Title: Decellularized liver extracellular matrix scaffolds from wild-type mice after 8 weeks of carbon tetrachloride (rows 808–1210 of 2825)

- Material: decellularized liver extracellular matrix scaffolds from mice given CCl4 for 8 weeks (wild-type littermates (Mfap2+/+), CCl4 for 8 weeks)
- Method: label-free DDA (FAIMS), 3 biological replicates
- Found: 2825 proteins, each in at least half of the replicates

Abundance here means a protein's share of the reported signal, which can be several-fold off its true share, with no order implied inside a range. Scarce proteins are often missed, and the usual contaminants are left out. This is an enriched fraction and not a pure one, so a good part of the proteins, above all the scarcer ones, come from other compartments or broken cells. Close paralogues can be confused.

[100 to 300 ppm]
symbol	name
Blvrb	Flavin reductase (NADPH)
Cavin2	Caveolae-associated protein 2
Cdc37	Hsp90 co-chaperone Cdc37
Chmp5	Charged multivesicular body protein 5
Crot	Peroxisomal carnitine O-octanoyltransferase
Cyp2b10	Cytochrome P450
Fermt2	Fermitin family homolog 2
Gak	Cyclin-G-associated kinase
Gstk1	Glutathione S-transferase kappa 1
Lman1	Protein ERGIC-53
Mdh2	Malate dehydrogenase, mitochondrial
Mprip	Myosin phosphatase Rho-interacting protein
Pdlim7	PDZ and LIM domain protein 7
Prdx5	Peroxiredoxin-5, mitochondrial
Pum1	Pumilio homolog 1
Rab32	Ras-related protein Rab-32
Rpl14	Large ribosomal subunit protein eL14
Rpl4	Large ribosomal subunit protein uL4
Septin9	Septin-9
Shmt1	Serine hydroxymethyltransferase
Snx27	Sorting nexin-27
Tbc1d15	TBC1 domain family member 15
Tmpo	Lamina-associated polypeptide 2, isoforms alpha/zeta
Tnks1bp1	182 kDa tankyrase-1-binding protein
Trap1	Heat shock protein 75 kDa, mitochondrial
Txn2	Thioredoxin, mitochondrial
Vps26b	Vacuolar protein sorting-associated protein 26B

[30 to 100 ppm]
symbol	protein
Aadac	Arylacetamide deacetylase
Abcb1b	ATP-dependent translocase ABCB1
Abcc3	ATP-binding cassette sub-family C member 3
Abcf2	ATP-binding cassette sub-family F member 2
Acad8	Isobutyryl-CoA dehydrogenase, mitochondrial
Acadsb	Short/branched chain specific acyl-CoA dehydrogenase, mitochondrial
Acly	ATP-citrate synthase
Acnat2	Acyl-coenzyme A amino acid N-acyltransferase 2
Acot12	Acetyl-coenzyme A thioesterase
Acot13	Acyl-coenzyme A thioesterase 13
Acsm3	Acyl-coenzyme A synthetase ACSM3, mitochondrial
Acsm5	Acyl-coenzyme A synthetase ACSM5, mitochondrial
Acss2	Propionate--CoA ligase
Add1	Alpha-adducin
Adprh	ADP-ribosylhydrolase ARH1
Aip	AH receptor-interacting protein
Akt2	RAC-beta serine/threonine-protein kinase
Aldh1a7	Aldehyde dehydrogenase, cytosolic 1
Aldh3a2	Aldehyde dehydrogenase
Alkbh3	Alpha-ketoglutarate-dependent dioxygenase alkB homolog 3
Amacr	Alpha-methylacyl-CoA racemase
Amt	Aminomethyltransferase, mitochondrial
Ankfy1	Rabankyrin-5
Anxa2	Annexin A2
Ap1b1	AP complex subunit beta
Ap1g1	AP-1 complex subunit gamma
Ap3b1	AP-3 complex subunit beta-1
Appl1	DCC-interacting protein 13-alpha
Arf4	ADP-ribosylation factor 4
Arfgap1	ADP-ribosylation factor GTPase-activating protein 1
Arfgef2	Brefeldin A-inhibited guanine nucleotide-exchange protein 2
Arhgef7	Rho guanine nucleotide exchange factor 7
As3mt	Arsenite methyltransferase
Atp5po	ATP synthase peripheral stalk subunit OSCP, mitochondrial
Avl9	Late secretory pathway protein AVL9 homolog
Azgp1	Zinc-alpha-2-glycoprotein
Bckdhb	2-oxoisovalerate dehydrogenase subunit beta, mitochondrial
C7	Complement component C7
Ca3	Carbonic anhydrase 3
Cab39	Calcium-binding protein 39
Calu	Calumenin
Camsap3	Calmodulin-regulated spectrin-associated protein 3
Canx	Calnexin
Capza2	F-actin-capping protein subunit alpha-2
Casp8	Caspase-8
Cbr3	Carbonyl reductase [NADPH] 3
Cbs	Cystathionine beta-synthase
Cbx3	Cbx3 protein
Ccdc80	Coiled-coil domain-containing protein 80
Ccl9	C-C motif chemokine 9
Cd14	Monocyte differentiation antigen CD14
Cd2ap	CD2-associated protein
Cdc42	Cell division control protein 42 homolog
Cdh2	Cadherin-2
Cdk1	Cyclin-dependent kinase 1
Cdk5rap3	CDK5 regulatory subunit-associated protein 3
Cdk7	Cyclin-dependent kinase 7
Cdk9	Cyclin-dependent kinase 9
Cdv3	Protein CDV3
Ces2a	Pyrethroid hydrolase Ces2a
Chd4	DNA helicase
Cherp	Calcium homeostasis endoplasmic reticulum protein
Chmp1b1	Charged multivesicular body protein 1B1
Chmp1b2	Charged multivesicular body protein 1B2
Chmp4b	Charged multivesicular body protein 4b
Chordc1	Cysteine and histidine-rich domain-containing protein 1
Cisd3	CDGSH iron-sulfur domain-containing protein 3, mitochondrial
Clpb	Mitochondrial disaggregase
Cluh	Clustered mitochondria protein homolog
Cmpk2	UMP-CMP kinase 2, mitochondrial
Cnot1	CCR4-NOT transcription complex subunit 1
Colgalt1	Procollagen galactosyltransferase 1
Coq9	Ubiquinone biosynthesis protein
Cox5b	Cytochrome c oxidase subunit 5B, mitochondrial
Cpsf6	Cleavage and polyadenylation specificity factor subunit 6
Cpt2	Carnitine O-palmitoyltransferase 2, mitochondrial
Creb1	Cyclic AMP-responsive element-binding protein 1
Cryz	Quinone oxidoreductase
Cs	Citrate synthase, mitochondrial
Csrp2	Cysteine and glycine-rich protein 2
Cxadr	Coxsackievirus and adenovirus receptor homolog
Cyb5a	Cytochrome b5
Cyfip1	Cytoplasmic FMR1-interacting protein 1
Cyp1a2	Cytochrome P450 1A2
Cyp27a1	Sterol 26-hydroxylase, mitochondrial
Cyp2c54	Cytochrome P450 2C54
Cyp2c68	Cytochrome P450, family 2, subfamily c, polypeptide 68
Cyp2d9	Cytochrome P450 2D9
Cyp2f2	Cytochrome P450 2F2
Cyp51a1	Lanosterol 14-alpha demethylase
Dab2	Disabled homolog 2
Dbnl	Drebrin-like protein
Dcn	Decorin
Dcxr	L-xylulose reductase
Ddx23	RNA helicase
Ddx27	Probable ATP-dependent RNA helicase DDX27
Dmgdh	Dimethylglycine dehydrogenase, mitochondrial
Dnaja3	DnaJ homolog subfamily A member 3, mitochondrial
Dnajb1	DnaJ homolog subfamily B member 1
Dnajc3	DnaJ homolog subfamily C member 3
Dnajc8	DnaJ homolog subfamily C member 8
Dok1	Docking protein 1
Dtnb	Dystrobrevin beta
Dtx3l	E3 ubiquitin-protein ligase DTX3L
Dusp3	Dual specificity protein phosphatase
Dync1h1	Cytoplasmic dynein 1 heavy chain 1
Echdc3	Enoyl-CoA hydratase domain-containing protein 3, mitochondrial
Echs1	Enoyl-CoA hydratase, mitochondrial
Eci1	Enoyl-CoA delta isomerase 1, mitochondrial
Edc4	Enhancer of mRNA-decapping protein 4
Edf1	Endothelial differentiation-related factor 1
Eef1b2	Eukaryotic translation elongation factor 1 beta 2
Eef1d	Elongation factor 1-delta
Ehd1	EH domain-containing protein 1
Ehd4	EH domain-containing protein 4
Eif2b2	Translation initiation factor eIF2B subunit beta
Eif2s3x	Eukaryotic translation initiation factor 2 subunit 3, X-linked
Eif3b	Eukaryotic translation initiation factor 3 subunit B
Eif3c	Eukaryotic translation initiation factor 3 subunit C
Eif3d	Eukaryotic translation initiation factor 3 subunit D
Eif3h	Eukaryotic translation initiation factor 3 subunit H
Eif3l	Eukaryotic translation initiation factor 3 subunit L
Eif4g3	Eukaryotic translation initiation factor 4 gamma 3
Eif5	Eukaryotic translation initiation factor 5
Eif5b	Eukaryotic translation initiation factor 5B
Elob	Elongin-B
Eloc	Elongin-C
Epb41	Protein 4.1
Epb41l3	Band 4.1-like protein 3
Eppk1	Epiplakin
Eps15	Epidermal growth factor receptor pathway substrate 15 isoform B
Eps15l1	Epidermal growth factor receptor substrate 15-like 1
Erc1	ELKS/Rab6-interacting/CAST family member 1
Etf1	Eukaryotic peptide chain release factor subunit 1
Etnppl	Ethanolamine-phosphate phospho-lyase
Evi5	Ecotropic viral integration site 5 protein
F13a1	Coagulation factor XIII A chain
Fen1	Flap endonuclease 1
Flii	Protein flightless-1 homolog
Fmnl3	Formin-like protein 3
Fmo1	Flavin-containing monooxygenase 1
Gale	UDP-glucose 4-epimerase
Gapdhs	Glyceraldehyde-3-phosphate dehydrogenase, testis-specific
Gatd3	Glutamine amidotransferase-like class 1 domain-containing protein 3, mitochondrial
Git2	ARF GTPase-activating protein GIT2
Gk	Glycerol kinase
Gls2	Glutaminase liver isoform, mitochondrial
Glyat	Glycine N-acyltransferase
Gm20431	Predicted gene 20431
Gm45713	60S ribosomal protein L13a
Gmps	GMP synthase [glutamine-hydrolyzing]
Gnas	Guanine nucleotide-binding protein G(s) subunit alpha isoforms short
Gne	Bifunctional UDP-N-acetylglucosamine 2-epimerase/N-acetylmannosamine kinase
Gnmt	Glycine N-methyltransferase
Golga4	Golgin subfamily A member 4
Gopc	Golgi-associated PDZ and coiled-coil motif-containing protein
Gorasp2	Golgi reassembly-stacking protein 2
Gpx4	Phospholipid hydroperoxide glutathione peroxidase GPX4
Grhpr	Glyoxylate reductase/hydroxypyruvate reductase
Gstt1	Glutathione S-transferase theta-1
Gtf2a1	Transcription initiation factor IIA subunit 1
Gtf2i	General transcription factor II-I
Gulo	L-gulonolactone oxidase
H1-1	Histone H1.1
H1-5	Histone H1.5
H2-Q4	Histocompatibility 2, Q region locus 4
H2az2	Histone H2A.V
Haao	3-hydroxyanthranilate 3,4-dioxygenase
Hck	Tyrosine-protein kinase HCK
Helz2	Helicase with zinc finger domain 2
Hmgb2	High mobility group protein B2
Hmox1	Heme oxygenase 1
Hnrnph3	Heterogeneous nuclear ribonucleoprotein H3
Hnrnpr	Heterogeneous nuclear ribonucleoprotein R
Hnrnpul2	Heterogeneous nuclear ribonucleoprotein U-like protein 2
Hpgd	15-hydroxyprostaglandin dehydrogenase [NAD(+)]
Hsd17b13	17-beta-hydroxysteroid dehydrogenase 13
Idh3b	Isocitrate dehydrogenase
Ido2	Indoleamine 2,3-dioxygenase 2
Ifi47	GTP-binding protein
Igfbp1	Insulin-like growth factor-binding protein 1
Ighv1-34	Immunoglobulin heavy variable 1-34
Inhca	Inhibitor of carbonic anhydrase
Inpp5f	Phosphatidylinositide phosphatase SAC2
Isoc2a	Isochorismatase domain-containing protein 2A
Itih1	Inter-alpha-trypsin inhibitor heavy chain H1
Jak1	Tyrosine-protein kinase
Kank2	KN motif and ankyrin repeat domain-containing protein 2
Kif21a	Kinesin-like protein KIF21A
Kyat3	Kynurenine--oxoglutarate transaminase 3
Lamp1	Lysosome-associated membrane glycoprotein 1
Lars1	Leucine--tRNA ligase, cytoplasmic
Ldha	L-lactate dehydrogenase
Lgals8	Galectin
Lima1	LIM domain and actin-binding protein 1
Lin7a	Protein lin-7 homolog A
Lin7c	Protein lin-7 homolog C
Llgl2	LLGL scribble cell polarity complex component 2
Loxl2	Lysyl oxidase homolog 2
Lpxn	Leupaxin
Lsm4	U6 snRNA-associated Sm-like protein LSm4
Ltbp1	Latent-transforming growth factor beta-binding protein 1
Luc7l2	Putative RNA-binding protein Luc7-like 2
Mapre2	Microtubule-associated protein RP/EB family member 2
Mars1	Methionine--tRNA ligase, cytoplasmic
Mcm5	DNA replication licensing factor MCM5
Mpst	3-mercaptopyruvate sulfurtransferase
Mrps28	Small ribosomal subunit protein bS1m
Mug2	Murinoglobulin-2
Myl12b	Myosin regulatory light chain 12B
Myl6	Myosin light polypeptide 6
Myo1b	Unconventional myosin-Ib
Myo1e	Unconventional myosin-Ie
Naa15	N-alpha-acetyltransferase 15, NatA auxiliary subunit
Nags	N-acetylglutamate synthase, mitochondrial
Naprt	Nicotinate phosphoribosyltransferase
Nat10	RNA cytidine acetyltransferase
Nat8f2	N-acetyltransferase family 8 member 2
Ndufa10	NADH dehydrogenase [ubiquinone] 1 alpha subcomplex subunit 10, mitochondrial
Ndufa4	Cytochrome c oxidase subunit NDUFA4
Nedd8	Ubiquitin-like protein NEDD8
Nek7	Serine/threonine-protein kinase Nek7
Nfia	Nuclear factor 1
Nit1	Deaminated glutathione amidase
Nmt2	Glycylpeptide N-tetradecanoyltransferase 2
Npnt	Nephronectin
Nsf	Vesicle-fusing ATPase
Numb	Numb protein
Ola1	Obg-like ATPase 1
Olfml3	Olfactomedin-like protein 3
Oplah	5-oxoprolinase
Pabpc4	Polyadenylate-binding protein
Pabpn1	Polyadenylate-binding protein 2
Pacsin3	Protein kinase C and casein kinase II substrate protein 3
Pakap	Paralemmin A kinase anchor protein
Park7	Parkinson disease protein 7 homolog
Parp10	Protein mono-ADP-ribosyltransferase PARP10
Parp3	Protein mono-ADP-ribosyltransferase PARP3
Patj	InaD-like protein
Pfkl	ATP-dependent 6-phosphofructokinase, liver type
Pgk1	Phosphoglycerate kinase 1
Pi4ka	Phosphatidylinositol 4-kinase alpha
Pik3ap1	Phosphoinositide 3-kinase adapter protein 1
Pip5k1a	Phosphatidylinositol 4-phosphate 5-kinase type-1 alpha
Plaa	Phospholipase A-2-activating protein
Plekha7	Pleckstrin homology domain-containing family A member 7
Plekhf1	Pleckstrin homology domain-containing family F member 1
Plscr1	Phospholipid scramblase 1
Pnpo	Pyridoxine-5'-phosphate oxidase
Pom121	Nuclear envelope pore membrane protein POM 121
Pon1	Serum paraoxonase/arylesterase 1
Ppfibp1	Liprin-beta-1
Ppib	Peptidyl-prolyl cis-trans isomerase B
Prdx4	Peroxiredoxin-4
Prkar1a	cAMP-dependent protein kinase type I-alpha regulatory subunit
Prodh	Proline dehydrogenase 1, mitochondrial
Prpf19	Pre-mRNA-processing factor 19
Prpf8	Pre-mRNA-processing-splicing factor 8
Psmc2	26S proteasome AAA-ATPase subunit RPT1
Psmc5	26S proteasome regulatory subunit 8
Psmc6	26S proteasome regulatory subunit 10B
Psmd11	26S proteasome non-ATPase regulatory subunit 11
Psmd4	26S proteasome non-ATPase regulatory subunit 4
Psmd8	26S proteasome non-ATPase regulatory subunit 8
Ptpn1	Tyrosine-protein phosphatase non-receptor type 1
Ptpn11	Tyrosine-protein phosphatase non-receptor type 11
Pura	Transcriptional activator protein Pur-alpha
Pyhin1	Pyrin and HIN domain-containing protein 1
Q91V76	Ester hydrolase C11orf54 homolog
Rab14	Ras-related protein Rab-14
Rab8a	Ras-related protein Rab-8A
Rad21	Double-strand-break repair protein rad21 homolog
Rai14	Ankycorbin
Ranbp2	E3 SUMO-protein ligase RanBP2
Rasip1	Ras-interacting protein 1
Rbm3	RNA-binding protein 3
Rbm33	RNA-binding protein 33
Ripk1	Receptor-interacting serine/threonine-protein kinase 1
Rnf114	E3 ubiquitin-protein ligase RNF114
Rpl11	Large ribosomal subunit protein uL5
Rpl15	Large ribosomal subunit protein eL15
Rpl19	Large ribosomal subunit protein eL19
Rpl22	Large ribosomal subunit protein eL22
Rpl23a	Large ribosomal subunit protein uL23
Rpl27	Large ribosomal subunit protein eL27
Rpl28	Large ribosomal subunit protein eL28
Rpl3	Large ribosomal subunit protein uL3
Rpl30	Large ribosomal subunit protein eL30
Rpl7	Large ribosomal subunit protein uL30
Rplp2	Large ribosomal subunit protein P2
Rps21	Small ribosomal subunit protein eS21
Rps23	Small ribosomal subunit protein uS12
Rps27	Small ribosomal subunit protein eS27
Rps28	40S ribosomal protein S28
Rps5	Small ribosomal subunit protein uS7
Rras	Ras-related protein R-Ras
Rtcb	RNA-splicing ligase RtcB homolog
Rufy1	RUN and FYVE domain-containing protein 1
Ruvbl2	RuvB-like 2
Safb2	Scaffold attachment factor B2
Samhd1	Deoxynucleoside triphosphate triphosphohydrolase SAMHD1
Sar1a	GTP-binding protein SAR1a
Sar1b	Small COPII coat GTPase SAR1B
Sdcbp	Syntenin-1
Sec14l2	SEC14-like protein 2
Sec14l4	SEC14-like protein 4
Sec16a	Protein transport protein Sec16A
Sec24c	Sec24-related gene family, member C (S. cerevisiae)
Sec63	Translocation protein SEC63 homolog
Selenop	Selenoprotein P
Sephs1	Selenide, water dikinase 1
Serpina3k	Serine protease inhibitor A3K
Serpinh1	Serpin H1
Sf1	Splicing factor 1
Sf3b1	Splicing factor 3B subunit 1
Skap2	Src kinase-associated phosphoprotein 2
Slc25a5	ADP/ATP translocase 2
Slc2a2	Solute carrier family 2, facilitated glucose transporter member 2
Slc67a1	Solute carrier family 22 member 18
Slk	STE20-like serine/threonine-protein kinase
Smad2	Mothers against decapentaplegic homolog 2
Snap23	Synaptosomal-associated protein 23
Snrpb	Small nuclear ribonucleoprotein-associated protein B
Sorbs3	Sorbs3 protein
Sord	Sorbitol dehydrogenase
Specc1l	Cytospin-A
Spon1	Spondin-1
Sptbn1	Spectrin beta chain, non-erythrocytic 1
Srbd1	S1 RNA-binding domain-containing protein 1
Srpra	Signal recognition particle receptor subunit alpha
Srsf6	Serine/arginine-rich splicing factor 6
Stab1	Stabilin-1
Stam	Signal transducing adapter molecule 1
Stard10	START domain-containing protein 10
Stat2	Signal transducer and activator of transcription
Stbd1	Starch-binding domain-containing protein 1
Stom	Stomatin
Sub1	Activated RNA polymerase II transcriptional coactivator p15
Sugt1	Protein SGT1 homolog
Swap70	Switch-associated protein 70
Syk	Tyrosine-protein kinase SYK
Tagln	Transgelin
Tcea1	Transcription elongation factor
Tdo2	Tryptophan 2,3-dioxygenase
Tes	Testin
Thnsl2	Threonine synthase-like 2
Thrap3	Thyroid hormone receptor-associated protein 3
Tinagl1	Tubulointerstitial nephritis antigen-like
Tjp2	Tight junction protein ZO-2
Tmem205	Transmembrane protein 205
Tns2	Tensin-2
Tomm34	Mitochondrial import receptor subunit TOM34
Tpd52	Tumor protein D52
Tpd52l2	Tumor protein D54
Tradd	Tumor necrosis factor receptor type 1-associated DEATH domain protein
Trip4	Activating signal cointegrator 1
Tsfm	Elongation factor Ts, mitochondrial
Tubb6	Tubulin beta-6 chain
Txlna	Alpha-taxilin
Txndc12	Thioredoxin domain-containing protein 12
Txndc5	Thioredoxin domain-containing protein 5
Uap1l1	UDP-N-acetylhexosamine pyrophosphorylase-like protein 1
Ubqln2	Ubiquilin-2
Ugt1a9	UDP-glucuronosyltransferase 1A9
Ugt2b34	UDP-glucuronosyltransferase
Usp10	Ubiquitin carboxyl-terminal hydrolase 10
Vav1	Proto-oncogene vav
Vcpip1	Ubiquitinyl hydrolase 1
Vps35	Vacuolar protein sorting-associated protein 35
Wdr1	WD repeat-containing protein 1
Xdh	Xanthine dehydrogenase/oxidase
Xrn2	5'-3' exoribonuclease 2
Yars2	Tyrosine--tRNA ligase, mitochondrial
Ywhae	14-3-3 protein epsilon
Zc3hav1	Zinc finger CCCH-type antiviral protein 1
Zfand2b	AN1-type zinc finger protein 2B